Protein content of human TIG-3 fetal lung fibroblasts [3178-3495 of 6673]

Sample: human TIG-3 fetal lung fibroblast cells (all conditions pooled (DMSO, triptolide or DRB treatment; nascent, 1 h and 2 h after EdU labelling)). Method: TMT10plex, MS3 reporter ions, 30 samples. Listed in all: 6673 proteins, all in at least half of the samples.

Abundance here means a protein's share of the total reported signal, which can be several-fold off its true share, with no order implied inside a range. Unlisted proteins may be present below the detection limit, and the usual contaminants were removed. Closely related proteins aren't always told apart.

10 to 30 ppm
BRISC complex subunit Abraxas 2 (ABRAXAS2) [Q15018]; Activator of basal transcription 1 (ABT1) [Q9ULW3]; Acyl-coenzyme A thioesterase 8 (ACOT8) [O14734]; Actin-like protein (ACT) [Q562Z4]; Disintegrin and metalloproteinase domain-containing protein 10 (ADAM10) [O14672]; Double-stranded RNA-specific editase 1 (ADARB1) [P78563]; A-kinase anchor protein 11 (AKAP11) [Q9UKA4]; Aldo-keto reductase family 1 member A1 (AKR1A1) [P14550]; 4-trimethylaminobutyraldehyde dehydrogenase (ALDH9A1) [P49189]; Chitobiosyldiphosphodolichol beta-mannosyltransferase (ALG1) [Q9BT22]; Dolichyl-phosphate beta-glucosyltransferase (ALG5) [Q9Y673]; Amphiphysin (AMPH) [P49418]; Ankyrin repeat and MYND domain-containing protein 2 (ANKMY2) [Q8IV38]; Ankyrin repeat domain-containing protein 11 (ANKRD11) [Q6UB99]; Serine/threonine-protein phosphatase 6 regulatory ankyrin repeat subunit A (ANKRD28) [O15084]; Acidic leucine-rich nuclear phosphoprotein 32 family member A (ANP32A) [P39687]; AP-4 complex subunit mu-1 (AP4M1) [O00189]; Adenomatous polyposis coli protein (APC) [P25054]; Amyloid-beta precursor protein (APP) [P05067].
Rho guanine nucleotide exchange factor 11 (ARHGEF11) [O15085]; Armadillo repeat-containing protein 6 (ARMC6) [Q6NXE6]; Actin-related protein 2/3 complex subunit 5-like protein (ARPC5L) [Q9BPX5]; Arsenite methyltransferase (AS3MT) [Q9HBK9]; ATPase family AAA domain-containing protein 3B (ATAD3B) [Q5T9A4]; Autophagy-related protein 101 (ATG101) [Q9BSB4]; Autophagy-related protein 13 (ATG13) [O75143]; Autophagy-related protein 9A (ATG9A) [Q7Z3C6]; Sodium/potassium-transporting ATPase subunit beta-3 (ATP1B3) [P54709]; ATP synthase peripheral stalk subunit b, mitochondrial (ATP5PB) [P24539]; Beta-1,3-galactosyltransferase 6 (B3GALT6) [Q96L58]; cDNA FLJ60647, highly similar to Keratin, type II cytoskeletal 6B (B4DKV4); Ubiquitin carboxyl-terminal hydrolase BAP1 (BAP1) [Q92560]; RecQ-like DNA helicase BLM (BLM) [P54132]; Polycomb complex protein BMI-1 (BMI1) [P35226]; Vesicle transport protein SEC20 (BNIP1) [Q12981]; 3'(2'),5'-bisphosphate nucleotidase 1 (BPNT1) [O95861]; Lys-63-specific deubiquitinase BRCC36 (BRCC3) [P46736]; Mitotic checkpoint serine/threonine-protein kinase BUB1 (BUB1) [O43683].
18S rRNA (guanine-N(7))-methyltransferase (BUD23) [O43709]; Protein Njmu-R1 (C17orf75) [Q9HAS0]; Uncharacterized protein C1orf198 (C1orf198) [Q9H425]; Ashwin (C2orf49) [Q9BVC5]; Uncharacterized protein C3orf38 (C3orf38) [Q5JPI3]; Cell adhesion molecule 1 (CADM1) [Q9BY67]; Calcium-binding and coiled-coil domain-containing protein 1 (CALCOCO1) [Q9P1Z2]; Chromobox protein homolog 8 (CBX8) [Q9HC52]; Coiled-coil domain-containing protein 137 (CCDC137) [Q6PK04]; Coiled-coil domain-containing protein 80 (CCDC80) [Q76M96]; Cyclin-L1 (CCNL1) [Q9UK58]; Vacuolar fusion protein CCZ1 homolog (CCZ1/CCZ1B) [P86791]; Translation initiation factor eIF2 assembly protein (CDC123) [O75794]; Cdc42 effector protein 1 (CDC42EP1) [Q00587]; Borealin (CDCA8) [Q53HL2]; Chromodomain Y-like protein (CDYL) [Q9Y232]; Centromere protein U (CENPU) [Q71F23]; CGG triplet repeat-binding protein 1 (CGGBP1) [Q9UFW8]; Serine/threonine-protein kinase Chk1 (CHEK1) [O14757].
Chitinase domain-containing protein 1 (CHID1) [Q9BWS9]; Chondroitin sulfate synthase 2 (CHPF) [Q8IZ52]; Chondroitin sulfate glucuronyltransferase (CHPF2) [Q9P2E5]; Cip1-interacting zinc finger protein (CIZ1) [Q9ULV3]; CLK4-associating serine/arginine rich protein (CLASRP) [Q8N2M8]; Chloride channel CLIC-like protein 1 (CLCC1) [Q96S66]; Calmegin (CLGN) [O14967]; CXADR-like membrane protein (CLMP) [Q9H6B4]; Protein canopy homolog 2 (CNPY2) [Q9Y2B0]; COMM domain-containing protein 7 (COMMD7) [Q86VX2]; COP9 signalosome complex subunit 7b (COPS7B) [Q9H9Q2]; Carboxypeptidase D (CPD) [O75976]; Rootletin (CROCC) [Q5TZA2]; Casein kinase II subunit beta (CSNK2B) [P67870]; Dolichyl-diphosphooligosaccharide--protein glycosyltransferase subunit DAD1 (DAD1) [P61803]; Deoxycytidine kinase (DCK) [P27707]; Dynactin subunit 5 (DCTN5) [Q9BTE1]; DCN1-like protein 5 (DCUN1D5) [Q9BTE7]; N(G),N(G)-dimethylarginine dimethylaminohydrolase 1 (DDAH1) [O94760].
DNA damage-binding protein 2 (DDB2) [Q92466]; Discoidin domain-containing receptor 2 (DDR2) [Q16832]; Probable ATP-dependent RNA helicase DDX49 (DDX49) [Q9Y6V7]; DFFA [A0A024R4H5]; Probable ATP-dependent RNA helicase DHX34 (DHX34) [Q14147]; Disco-interacting protein 2 homolog A (DIP2A) [Q14689]; Disks large-associated protein 4 (DLGAP4) [Q9Y2H0]; DnaJ homolog subfamily B member 14 (DNAJB14) [Q8TBM8]; DnaJ homolog subfamily C member 16 (DNAJC16) [Q9Y2G8]; DnaJ homolog subfamily C member 25 (DNAJC25) [Q9H1X3]; Protein C-mannosyl-transferase DPY19L1 (DPY19L1) [Q2PZI1]; Dermatan-sulfate epimerase (DSE) [Q9UL01]; tRNA-dihydrouridine(47) synthase [NAD(P)(+)]-like (DUS3L) [Q96G46]; Segment polarity protein dishevelled homolog DVL-2 (DVL2) [O14641]; Ephrin-B2 (EFNB2) [P52799]; Protein EFR3 homolog A (EFR3A) [Q14156]; Eukaryotic translation initiation factor 4E transporter (EIF4ENIF1) [Q9NRA8]; ER membrane protein complex subunit 8 (EMC8) [O43402]; Endoplasmic reticulum-Golgi intermediate compartment protein 2 (ERGIC2) [Q96RQ1].
Endoplasmic reticulum lectin 1 (ERLEC1) [Q96DZ1]; Protein C-ets-1 (ETS1) [P14921]; Exosome complex component CSL4 (EXOSC1) [Q9Y3B2]; Exosome complex component RRP41 (EXOSC4) [Q9NPD3]; Exostosin-1 (EXT1) [Q16394]; Fatty acid-binding protein 5 (FABP5) [Q01469]; Serine protease FAM111B (FAM111B) [Q6SJ93]; Protein FAM3C (FAM3C) [Q92520]; RNA 2'-O-methyltransferase FBLL1 (FBLL1) [A6NHQ2]; F-box/LRR-repeat protein 18 (FBXL18) [Q96ME1]; Fibronectin type III and SPRY domain-containing protein 1 (FSD1) [Q9BTV5]; GA-binding protein alpha chain (GABPA) [Q06546]; Large ribosomal subunit protein mL64 (GADD45GIP1) [Q8TAE8]; Galactokinase (GALK1) [P51570]; Polypeptide N-acetylgalactosaminyltransferase 10 (GALNT10) [Q86SR1]; Vitamin K-dependent gamma-carboxylase (GGCX) [P38435]; ARF GTPase-activating protein GIT1 (GIT1) [Q9Y2X7]; Glyoxalase domain-containing protein 4 (GLOD4) [Q9HC38]; GDP-mannose 4,6 dehydratase (GMDS) [O60547].
Mannose-1-phosphate guanylyltransferase regulatory subunit alpha (GMPPA) [Q96IJ6]; Guanine nucleotide-binding protein subunit alpha-11 (GNA11) [P29992]; Dihydroxyacetone phosphate acyltransferase (GNPAT) [O15228]; Protein GOLM2 (GOLM2) [Q6P4E1]; G protein pathway suppressor 2 (GPS2) [Q13227]; Transcription initiation factor IIB (GTF2B) [Q00403]; Holocytochrome c-type synthase (HCCS) [P53701]; Epididymis luminal protein 176 (HEL-176) [V9HVZ7]; High mobility group nucleosome-binding domain-containing protein 3 (HMGN3) [Q15651]; Hydroxysteroid dehydrogenase-like protein 2 (HSDL2) [Q6YN16]; Heat shock protein beta-6 (HSPB6) [O14558]; Hsp70-binding protein 1 (HSPBP1) [Q9NZL4]; Isoleucine--tRNA ligase, mitochondrial (IARS2) [Q9NSE4]; Intraflagellar transport protein 122 homolog (IFT122) [Q9HBG6]; Intraflagellar transport protein 25 homolog (IFT25) [Q9Y547]; Intraflagellar transport protein 27 homolog (IFT27) [Q9BW83]; Insulin-like growth factor-binding protein 5 (IGFBP5) [P24593]; Interleukin-6 receptor subunit beta (IL6ST) [P40189]; U3 small nucleolar ribonucleoprotein protein IMP4 (IMP4) [Q96G21].
Inner centromere protein (INCENP) [Q9NQS7]; Chromatin-remodeling ATPase INO80 (INO80) [Q9ULG1]; Interferon-stimulated 20 kDa exonuclease-like 2 (ISG20L2) [Q9H9L3]; Histone acetyltransferase KAT8 (KAT8) [Q9H7Z6]; Kelch-like ECH-associated protein 1 (KEAP1) [Q14145]; Kinesin-like protein KIF13A (KIF13A) [Q9H1H9]; Kinesin-like protein KIF13B (KIF13B) [Q9NQT8]; Kinesin-like protein KIF1C (KIF1C) [O43896]; Kinesin light chain 2 (KLC2) [Q9H0B6]; Kelch-like protein 11 (KLHL11) [Q9NVR0]; Trans-3-hydroxy-L-proline dehydratase (L3HYPDH) [Q96EM0]; Lethal(3)malignant brain tumor-like protein 3 (L3MBTL3) [Q96JM7]; La-related protein 6 (LARP6) [Q9BRS8]; Leukocyte receptor cluster member 8 (LENG8) [Q96PV6]; RNA polymerase-associated protein LEO1 (LEO1) [Q8WVC0]; DNA ligase 4 (LIG4) [P49917]; Phosphatidate phosphatase LPIN1 (LPIN1) [Q14693]; Leucine-rich repeats and immunoglobulin-like domains protein 1 (LRIG1) [Q96JA1]; Mitotic spindle assembly checkpoint protein MAD2A (MAD2L1) [Q13257].
Dolichyl-diphosphooligosaccharide--protein glycosyltransferase subunit MAGT1 (MAGT1) [Q9H0U3]; Mucosa-associated lymphoid tissue lymphoma translocation protein 1 (MALT1) [Q9UDY8]; Mesencephalic astrocyte-derived neurotrophic factor (MANF) [P55145]; Mitogen-activated protein kinase kinase kinase 7 (MAP3K7) [O43318]; Mitochondrial antiviral-signaling protein (MAVS) [Q7Z434]; Microspherule protein 1 (MCRS1) [Q96EZ8]; Menin (MEN1) [O00255]; Mesoderm-specific transcript homolog protein (MEST) [Q5EB52]; N(6)-adenosine-methyltransferase non-catalytic subunit METTL14 (METTL14) [Q9HCE5]; RNA-binding protein MEX3A (MEX3A) [A1L020]; Mitochondrial fission factor (MFF) [Q9GZY8]; Mitofusin-2 (MFN2) [O95140]; Major facilitator superfamily domain-containing protein 10 (MFSD10) [Q14728]; Monoglyceride lipase (MGLL) [Q99685]; E3 ubiquitin-protein ligase MIB1 (MIB1) [Q86YT6]; Calcium uptake protein 1, mitochondrial (MICU1) [Q9BPX6]; Mesoderm induction early response protein 1 (MIER1) [Q8N108]; Molybdopterin synthase catalytic subunit (MOCS2) [O96007]; Myosin phosphatase Rho-interacting protein (MPRIP) [B9EGI2].
Myelin protein zero-like protein 1 (MPZL1) [O95297]; Large ribosomal subunit protein uL13m (MRPL13) [Q9BYD1]; Large ribosomal subunit protein mL43 (MRPL43) [Q8N983]; Small ribosomal subunit protein uS10m (MRPS10) [P82664]; NADH-ubiquinone oxidoreductase chain 5 (MT-ND5) [P03915]; Phosphatidylinositol-3-phosphate phosphatase MTMR1 (MTMR1) [Q13613]; Myotubularin-related protein 10 (MTMR10) [Q9NXD2]; Protein MTSS 2 (MTSS2) [Q765P7]; Nucleus accumbens-associated protein 2 (NACC2) [Q96BF6]; Nuclear receptor coactivator 4 (NCOA4) [Q13772]; NADH-ubiquinone oxidoreductase chain 2 (ND2) [Q305V2]; Adaptin ear-binding coat-associated protein 1 (NECAP1) [Q8NC96]; Neuroguidin (NGDN) [Q8NEJ9]; Neuroplastin (NPTN) [Q9Y639]; NAD(P)H dehydrogenase [quinone] 1 (NQO1) [P15559]; Non-structural maintenance of chromosomes element 1 homolog (NSMCE1) [Q8WV22]; Cytosolic 5'-nucleotidase 3A (NT5C3A) [Q9H0P0]; NEDD8 ultimate buster 1 (NUB1) [Q9Y5A7]; Nucleotide triphosphate diphosphatase NUDT15 (NUDT15) [Q9NV35].
Numb-like protein (NUMBL) [Q9Y6R0]; Nucleolar and spindle-associated protein 1 (NUSAP1) [Q9BXS6]; ORC ubiquitin ligase 1 (OBI1) [Q5W0B1]; Origin recognition complex subunit 5 (ORC5) [O43913]; Oxysterol-binding protein-related protein 1 (OSBPL1A) [Q9BXW6]; Poly(ADP-ribose) glycohydrolase (PARG) [Q86W56]; Protein PBDC1 (PBDC1) [Q9BVG4]; Phosphoenolpyruvate carboxykinase [GTP], mitochondrial (PCK2) [Q16822]; Protein-L-isoaspartate(D-aspartate) O-methyltransferase (PCMT1) [P22061]; Peroxisomal membrane protein PEX14 (PEX14) [O75381]; Profilin (PFN2) [G5E9Q6]; Phosphorylase b kinase regulatory subunit beta (PHKB) [Q93100]; Pleckstrin homology-like domain family B member 2 (PHLDB2) [Q86SQ0]; PHD and RING finger domain-containing protein 1 (PHRF1) [Q9P1Y6]; Phosphatidylinositol 3-kinase regulatory subunit beta (PIK3R2) [O00459]; Pleckstrin homology domain-containing family A member 5 (PLEKHA5) [Q9HAU0]; Plexin-A1 (PLXNA1) [Q9UIW2]; Phosphomannomutase 1 (PMM1) [Q92871]; GDP-fucose protein O-fucosyltransferase 1 (POFUT1) [Q9H488].
DNA polymerase alpha subunit B (POLA2) [Q14181]; DNA polymerase beta (POLB) [P06746]; DNA polymerase epsilon subunit 2 (POLE2) [P56282]; DNA-directed RNA polymerase II subunit RPB7 (POLR2G) [P62487]; Peptidyl-prolyl cis-trans isomerase-like 1 (PPIL1) [Q9Y3C6]; Serine/threonine-protein phosphatase 6 regulatory subunit 2 (PPP6R2) [O75170]; Ribose-phosphate pyrophosphokinase 1 (PRPS1/PRPS1L1) [P60891]; Proteasome subunit beta type-6 (PSMB6) [P28072]; Proteasome subunit beta type-8 (PSMB8) [P28062]; Proteasome assembly chaperone 1 (PSMG1) [O95456]; Proline-serine-threonine phosphatase-interacting protein 2 (PSTPIP2) [Q9H939]; Prostaglandin reductase 1 (PTGR1) [Q14914]; Pseudouridylate synthase PUS7L (PUS7L) [Q9H0K6]; Partner of Y14 and mago (PYM1) [Q9BRP8]; Ras-related protein Rab-22A (RAB22A) [Q9UL26]; Ras-related protein Rab-8B (RAB8B) [Q92930]; DNA repair protein RAD51 homolog 1 (RAD51) [Q06609]; Ran-specific GTPase-activating protein (RANBP1) [P43487]; Ras-related protein Rap-2b (RAP2B) [P61225].
Rap guanine nucleotide exchange factor 6 (RAPGEF6) [Q8TEU7]; Ras-associated and pleckstrin homology domains-containing protein 1 (RAPH1) [Q70E73]; Probable arginine--tRNA ligase, mitochondrial (RARS2) [Q5T160]; Ras GTPase-activating protein 2 (RASA2) [Q15283]; RNA-binding protein 42 (RBM42) [Q9BTD8]; RNA-binding protein 7 (RBM7) [Q9Y580]; Retinol dehydrogenase 11 (RDH11) [Q8TC12]; Retinol dehydrogenase 14 (RDH14) [Q9HBH5]; All-trans-retinol 13,14-reductase (RETSAT) [Q6NUM9]; Oligoribonuclease, mitochondrial (REXO2) [Q9Y3B8]; Refilin-B (RFLNB) [Q8N5W9]; GTP-binding protein Rheb (RHEB) [Q15382]; RAB7A-interacting MON1-CCZ1 complex subunit 1 (RIMOC1) [A6NDU8]; E3 ubiquitin-protein ligase RING1 (RING1) [Q06587]; Serine/threonine-protein kinase RIO2 (RIOK2) [Q9BVS4]; Ribosomal oxygenase 1 (RIOX1) [Q9H6W3]; Regulator of microtubule dynamics protein 3 (RMDN3) [Q96TC7]; E3 ubiquitin-protein ligase RNF25 (RNF25) [Q96BH1]; E3 ubiquitin-protein ligase RNF31 (RNF31) [Q96EP0].
Ras-related GTP-binding protein C (RRAGC) [Q9HB90]; Retinoic acid receptor RXR-beta (RXRB) [P28702]; Myotubularin-related protein 13 (SBF2) [Q86WG5]; Splicing factor, arginine/serine-rich 19 (SCAF1) [Q9H7N4]; Secernin-1 (SCRN1) [Q12765]; Signal peptidase complex catalytic subunit SEC11A (SEC11A) [P67812]; Protein transport protein Sec61 subunit beta (SEC61B) [P60468]; Histone-lysine N-methyltransferase SETDB1 (SETDB1) [Q15047]; Small glutamine-rich tetratricopeptide repeat-containing protein alpha (SGTA) [O43765]; SH2 domain-containing protein 4A (SH2D4A) [Q9H788]; Endophilin-B2 (SH3GLB2) [Q9NR46]; Long-chain fatty acid transport protein 1 (SLC27A1) [Q6PCB7]; Pre-mRNA-splicing factor SLU7 (SLU7) [O95391]; Telomerase-binding protein EST1A (SMG6) [Q86US8]; Protein-lysine N-trimethyltransferase SMYD5 (SMYD5) [Q6GMV2]; Beta-1-syntrophin (SNTB1) [Q13884]; Signal recognition particle 19 kDa protein (SRP19) [P09132]; Metalloreductase STEAP3 (STEAP3) [Q658P3]; Spermatid perinuclear RNA-binding protein (STRBP) [Q96SI9].
TAF6-like RNA polymerase II p300/CBP-associated factor-associated factor 65 kDa subunit 6L (TAF6L) [Q9Y6J9]; Transcription initiation factor TFIID subunit 7 (TAF7) [Q15545]; TBC1 domain family member 2B (TBC1D2B) [Q9UPU7]; TBC1 domain family member 9B (TBC1D9B) [Q66K14]; F-box-like/WD repeat-containing protein TBL1X (TBL1X/TBL1Y) [O60907]; Transcriptional enhancer factor TEF-1 (TEAD1) [P28347]; Trans-Golgi network integral membrane protein 2 (TGOLN2) [O43493]; THO complex subunit 7 (THOC7) [Q6I9Y2]; Fructose-2,6-bisphosphatase TIGAR (TIGAR) [Q9NQ88]; Protein timeless homolog (TIMELESS) [Q9UNS1]; Mitochondrial import inner membrane translocase subunit Tim21 (TIMM21) [Q9BVV7]; Transmembrane 9 superfamily member 2 (TM9SF2) [Q99805]; Bax inhibitor 1 (TMBIM6) [F8VR05]; Transmembrane emp24 domain-containing protein 9 (TMED9) [Q9BVK6]; Transmembrane protein 200A (TMEM200A) [Q86VY9]; Cell cycle control protein 50A (TMEM30A) [Q9NV96]; Torsin-1B (TOR1B) [O14657]; Quinone oxidoreductase PIG3 (TP53I3) [Q53FA7]; Tumor protein D54 (TPD52L2) [O43399].
Thiopurine S-methyltransferase (TPMT) [P51580]; Trafficking protein particle complex subunit 5 (TRAPPC5) [Q8IUR0]; E3 ubiquitin-protein ligase TRIM22 (TRIM22) [Q8IYM9]; Transcription intermediary factor 1-alpha (TRIM24) [O15164]; tRNA (adenine(58)-N(1))-methyltransferase catalytic subunit TRMT61A (TRMT61A) [Q96FX7]; Testis-specific Y-encoded-like protein 1 (TSPYL1) [Q9H0U9]; Terminal uridylyltransferase 7 (TUT7) [Q5VYS8]; Thioredoxin-like protein 4A (TXNL4A) [P83876]; Ubiquitin-conjugating enzyme E2 J1 (UBE2J1) [Q9Y385]; Ubiquitin-conjugating enzyme E2 N (UBE2N/UBE2NL) [P61088]; Ubiquilin-2 (UBQLN2) [Q9UHD9]; BRCA1-A complex subunit RAP80 (UIMC1) [Q96RL1]; Unconventional prefoldin RPB5 interactor 1 (URI1) [O94763]; Ubiquitin carboxyl-terminal hydrolase 3 (USP3) [Q9Y6I4]; Vang-like protein 1 (VANGL1) [Q8TAA9]; Vacuolar protein sorting-associated protein 51 homolog (VPS51) [Q9UID3]; von Willebrand factor A domain-containing protein 8 (VWA8) [A3KMH1]; WD repeat-containing protein 48 (WDR48) [Q8TAF3]; WD repeat-containing protein 7 (WDR7) [Q9Y4E6].
Protein wntless homolog (WLS) [Q5T9L3]; Telomerase Cajal body protein 1 (WRAP53) [Q9BUR4]; Solute carrier family 53 member 1 (XPR1) [Q9UBH6]; Zinc finger C2HC domain-containing protein 1A (ZC2HC1A) [Q96GY0]; Zinc finger CCCH-type antiviral protein 1-like (ZC3HAV1L) [Q96H79]; Zinc finger C3H1 domain-containing protein (ZFC3H1) [O60293]; Zinc finger FYVE domain-containing protein 1 (ZFYVE1) [Q9HBF4]; Zinc finger CCCH-type with G patch domain-containing protein (ZGPAT) [Q8N5A5]; Zinc finger protein with KRAB and SCAN domains 1 (ZKSCAN1) [P17029]; Zinc finger MYM-type protein 3 (ZMYM3) [Q14202]; Zinc finger protein 185 (ZNF185) [O15231]; Zinc finger protein 280C (ZNF280C) [Q8ND82]; Zinc finger protein 384 (ZNF384) [Q8TF68]; Zinc finger protein 644 (ZNF644) [Q9H582].